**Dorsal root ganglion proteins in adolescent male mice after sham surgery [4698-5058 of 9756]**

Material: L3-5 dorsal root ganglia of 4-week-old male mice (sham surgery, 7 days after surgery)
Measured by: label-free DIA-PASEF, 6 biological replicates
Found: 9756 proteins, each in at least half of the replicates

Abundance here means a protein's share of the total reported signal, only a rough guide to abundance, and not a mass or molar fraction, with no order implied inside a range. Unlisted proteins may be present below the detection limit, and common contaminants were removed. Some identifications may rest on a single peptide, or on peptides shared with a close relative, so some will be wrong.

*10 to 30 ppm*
Abca1; Abcc4; Abcc5; Abtb2; Adam11; Adcy5/Adcy6; Adss1; Afg1l; Agpat5; Akap10; Akap13; Aldh1a7; Amigo1; Amy1/Amy2a5.
Anapc1; Ankrd40; Ano1/Ano2; Arhgap28; Arhgap44; Arl5a; Arl6; Armcx2; Arrb2; Art4; Atg2b; Atg5; Atl2; Atp13a3.
Baiap2l1; Bckdhb; Bet1; Bsdc1; Btd; C1qa; C4bpa; Ca13; Ca4; Ca5b; Cacfd1; Cacnb3; Calhm5; Cap2.
Carmil3; Ccdc136; Ccdc90b; Ccpg1; Ccs; Cd68; Cd99; Cdc42se2; Cdh5; Cemip2; Cep128; Cfap418; Chat; Chmp1b2.
Chmp7; Chst14; Clcc1; Clcn7; Clec10a; Clic5; Clip3; Clip4; Cln8; Clptm1l; Coa7; Commd9; Coq3; Coq6.
Coq8b; Coro6; Cox7a1; Crtc3; Ctnnd2; Cul7; Cul9; Cyb5d2; Dapk1; Dars2; Dcaf13; Dcaf6; Ddx18; Ddx27.
Ddx3y; Decr2; Derl2; Diaph2; Dmwd; Dnttip2; Dock3; Dok4; Dpcd; Ecm1; Ednrb; Eif4e2; Elp5; Endog.
Enpp5; Entpd3; Fam234b; Fars2; Fbxo6; Fdx2; Fermt3; Fez1; Fitm2; Fkbp7; Fndc3b; Frmd3; Fyttd1; Galns.
Gatad2b; Gbp1/Gbp2; Gfer; Ggps1; Gnpnat1; Gpr37l1; Gprc5b; Grid1; Gstt2; Gtf2f2; Hace1; Hax1; Hcn1; Hdac3.
Heatr5b; Herc2; Hexim1; Hgsnat; Hikeshi; Hlcs; Htra1; Ica; Ids; Ikbke/Tbk1; Il16; Inmt; Ints3; Ipo11.
Ireb2; Irf2bpl; Itgal; Iws1; Jpt1; Kcmf1; Kcnab1; Klhl9; Large1; Lbh; Lgi2; Lmcd1; Mad2l1bp; Maea.
Man2a1; Man2b2; Map2k7; Map3k20; Mapk11; Mcub; Mdk; Med1; Med20; Mepce; Mfap1a/Mfap1b; Mga; Mgat2; Mib1.
Mical3; Micall2; Mindy2; Mios; Mipep; Mkln1; Mkrn2; Morc3; Mov10; Mpzl1; Mrpl1; Mrpl27; Mrpl38; Mrpl42.
Mrpl53; Mrps10; Mrps14; Mrps18a; Mrto4; Msh6; mt-Nd2; Mterf2; Mvb12b; Myh1/Myh3/Myh4/…; Myo7a; Nars2; Nat10; Nbea.
Ncbp2; Ndst4; Ndufaf7; Nfatc1; Nfib; Nfix; Nmt2; Nop16; Nr2f2; Ntrk1; Nudt16/Nudt16l1; Nvl; Nxn; Ociad2.
Ophn1; Osbpl2; Osgep; Otud4; Otud7b; P2rx4; Pard3; Pcyt1b; Pdcl; Pdlim1; PEDS1; Pelp1; Pgghg; Pggt1b.
Phkb; Pja1; Plcxd3; Plekho2; Pml; Pofut2; Polb; Polr2e; Ppat; Ppp1r1a; Ppp4r2; Ppp6r3; Pqbp1; Prkab1.
Prmt9; Psmg1; Ptdss2; Pter; Ptges; Ptk7; Ptp4a2; Ptpn12; Ptprc; Ptprf; Pttg1ip; Pum2; Pyroxd1; Qprt.
Rab33a; Rab39a; Rab3b/Rab3c; Rabgap1l; Rac2; Ramac; Rbm28; Retreg3; Rftn2; Rhbdf2; Rhobtb3; Ring1/Rnf2; Riok3; Ripor1.
Rit2; Rmc1; Rnf41; Rpap3; Rpl32-ps; Rpp30; Rprd2; Rps6ka4; Rrs1; Sart1; Scin; Scly; Sco1; Scrn2.
Sdc3; Sdf2l1; Selenow; Sema7a; Shroom4; Sil1; Sirt5; Slc25a14; Slc25a18; Slc25a32; Slc2a3; Slc38a2; Slc7a2; Slc9a8.
Slirp; Smcr8; Smim12; Smpdl3a; Sms; Smyd2; Snap23; Sparcl1; Spats2l; Spg21; Ssbp2; Stambpl1; Stra6; Strn4.
Stx16; Sybu; Synrg; Tamm41; Tbc1d10b; Tbc1d23; Tcaf1; Tex10; Tgfbrap1; Tgs1; Thg1l; Thsd4; Tle1/Tle2/Tle3/…; Tmcc3.
Tmem123; Tmem229a; Tmem259; Tmem63a; Tmub1; Tor1a; Tpmt; Tram1; Trappc13; Trappc6a; Trmt11; Ttc39b; Tuba8; Tubg1/Tubg2.
Ube2b; Ubl7; Ubr1; Ubr2; Ubxn7; Unc119b; Use1; Vps37c; Vps8; Vps9d1; Vrk1; Wdr18; Wdr33; Wdr43.
Wdr91; Wipi1; Wwp1; Xrcc6; Yif1b; Yipf3; Zc3h14; Zdhhc3; Zdhhc6; Zfyve26; Zswim8.